Arabidopsis thaliana RPL7AB, Large ribosomal subunit protein eL8y

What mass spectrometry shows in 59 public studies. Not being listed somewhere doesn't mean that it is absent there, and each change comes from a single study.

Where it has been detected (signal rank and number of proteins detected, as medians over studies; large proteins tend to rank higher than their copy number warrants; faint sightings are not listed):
- cell suspension culture | rank 160 of 4800 (1 study)
- embryo | rank 110 of 1900 (1 study)
- root | rank 320 of 5700 (6 studies, 150 to 4400)
- cultured cells | rank 280 of 3500 (3 studies, 160 to 350)
- dry seed | rank 270 of 2800 (1 study)
- seedling (Arabidopsis thaliana with Actinacidiphila bryophytorum) | rank 260 of 2400 (1 study)
- whole plant | rank 400 of 4800 (4 studies, 270 to 510)
- shoot | rank 380 of 4100 (4 studies, 180 to 1100)
- seed | rank 410 of 4600 (2 studies, 180 to 640)
- seedling (Arabidopsis thaliana with Actinacidiphila cocklensis) | rank 360 of 2400 (1 study)
- mature pollen | rank 500 of 3700 (1 study)
- rosette | rank 520 of 3800 (3 studies, 380 to 570)
- leaf | rank 520 of 2800 (11 studies, middle half 310 to 880)
- seedling | rank 640 of 3800 (15 studies, middle half 270 to 850)
- leaf epidermis | rank 2400 of 3700 (1 study)
- leaf epidermis (Arabidopsis thaliana with Fusarium graminearum) | rank 2400 of 3600 (1 study)

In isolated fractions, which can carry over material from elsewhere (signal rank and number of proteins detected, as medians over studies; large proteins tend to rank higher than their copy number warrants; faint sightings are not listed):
- seed, monosomes | rank 56 of 6300 (1 study)
- cultured cells, clathrin-coated vesicles | rank 59 of 3400 (1 study)
- seed, polysomes | rank 79 of 5300 (1 study)
- cell suspension culture, soluble fraction | rank 750 of 6000 (1 study)
- leaf nuclei, nuclear extract | rank 420 of 1600 (1 study)
- chloroplasts | rank 660 of 3700 (1 study)
- inflorescence, nuclei-enriched extract | rank 670 of 3200 (1 study)
- leaf, membranes | rank 680 of 2600 (1 study)

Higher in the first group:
- 26 h vs 6 h after imbibition — seeds of Arabidopsis thaliana Col-0 — 1.8× (n=3)
- 48 h vs 26 h after imbibition — seeds of Arabidopsis thaliana Col-0 — 1.6× (n=3)

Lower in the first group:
- Cvi-0 vs Col-0, imbibed seeds, monosomal fraction — seeds of Arabidopsis thaliana accession Cvi-0 vs seeds of Arabidopsis thaliana accession Col-0 — 2.7× (n=3)
- 150 mM NaCl for 2 days vs untreated, in Col-0 — seedlings of Arabidopsis thaliana Col-0 — 7.1× (n=3)
- nitrogen starvation vs control with nitrogen, in atg7 knockout — Arabidopsis thaliana plants — 3.3× (n=4)
- nitrogen starvation vs control with nitrogen, in atg8 nine-gene mutant — Arabidopsis thaliana plants — 1.7× (n=4)

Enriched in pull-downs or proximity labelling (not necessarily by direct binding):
- 3HA-FBW2 pull-down in ago1-27 mutant vs Col-0 control — anti-HA immunoprecipitates from Arabidopsis thaliana seedlings — quantified only in FBW2 in ago1-27 (n=4)
- RPL18 pull-down vs Col-0 control — immunoprecipitates from total extracts of Arabidopsis thaliana seedlings — quantified only in RPL18 IP (n=2)
- RPL18 pull-down vs Col-0 control — immunoprecipitates from mitochondria-enriched fractions of Arabidopsis thaliana seedlings — quantified only in RPL18 IP (n=2)
- AP-3β-GFP pull-down vs GFP alone — anti-GFP pull-downs from 7-day-old Arabidopsis thaliana seedlings expressing AP-3β-GFP vs anti-GFP pull-downs from 7-day-old Arabidopsis thaliana seedlings expressing GFP — quantified only in AP-3β-GFP (n=2)
- ERC1-TurboID pull-down vs TurboID alone — streptavidin pull-downs of biotinylated proteins from Arabidopsis thaliana seedlings expressing TurboID — 2.4× (n=3)